# Water-soluble anionic metabolites in wild-type C57BL/6N mouse liver by CE-MS

Livers were taken from 6-week-old wild-type C57BL/6N mice after saline perfusion, and water-soluble metabolites were analysed by capillary electrophoresis–mass spectrometry in negative ion mode. This mode captures organic acids, sugar phosphates, nucleotides and cofactors. These mice were the controls in a study of how liver phosphatidylcholine breakdown supplies choline for methyl-group metabolism.

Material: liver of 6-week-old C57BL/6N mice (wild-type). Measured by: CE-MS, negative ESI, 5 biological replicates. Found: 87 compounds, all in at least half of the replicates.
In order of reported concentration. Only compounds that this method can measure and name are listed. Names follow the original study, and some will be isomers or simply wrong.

Lactic acid; Glycerol 3-phosphate; AMP; Ribulose 5-phosphate; Malic acid; Phosphoethanolamine; Glucose 6-phosphate; Succinic acid; 3-Hydroxybutyric acid; Fumaric acid; UDP-N-acetylglucosamine; IMP; UMP.
UDP-glucose; Fructose 6-phosphate; 5-Oxoproline; Glucose 1-phosphate; Taurocholic acid; GMP; N-Acetylglutamic acid; ADP; Threonic acid; Fructose 1,6-bisphosphate; Adenylosuccinic acid; 2-Hydroxybutyric acid; FAD.
6-Phosphogluconic acid; Sedoheptulose 7-phosphate; Glycolic acid; CMP; Propionic acid; Citric acid; Vanillylmandelic acid; 3-Ureidopropionic acid; NAD+; Glucuronic acid; CDP-choline; N-Acetyl-beta-alanine; 2-Oxobutyric acid.
Biotin; 3-Phosphoglyceric acid; NADP+; 2-Hydroxyglutaric acid; UDP; Pantothenic acid; N-Acetylglucosamine 1-phosphate; N-Acetylglucosamine 6-phosphate; IDP; N-Acetylneuraminic acid; Butyric acid: detected in 4 of 5; ATP; GDP-mannose.
ADP-ribose; Adenosine 3',5'-diphosphate; Isethionic acid; ADP-glucose; Phenyllactic acid; Dihydroxyacetone phosphate; Hippuric acid; 3'-AMP; 3-(2-Hydroxyphenyl)propanoic acid; Phosphoenolpyruvic acid; N-Acetylmethionine; trans-Aconitic acid; Uric acid.
4-Methyl-2-oxopentanoic acid; Orotic acid: detected in 4 of 5; Cysteine sulfinic acid: detected in 4 of 5; Levulinic acid; Isocitric acid; Tartaric acid; Adipic acid; Malonic acid; Glutaric acid; CDP; N-Acetylaspartic acid; N-Acetylleucine; Indoxyl sulfate.
cis-Aconitic acid; Carbamoylaspartic acid; UDP-glucuronic acid; Mucic acid; Azelaic acid; 3-Hydroxy-3-methylglutaric acid; O-Phosphoserine; Pimelic acid: detected in 3 of 5; Sebacic acid.

Lactate dominates, followed by glycerol 3-phosphate, AMP, ribulose 5-phosphate and TCA cycle acids such as malate, succinate and fumarate. AMP far exceeds ATP, which likely reflects nucleotide breakdown between excision and freezing. The bile acid conjugate taurocholic acid is present, as expected for liver.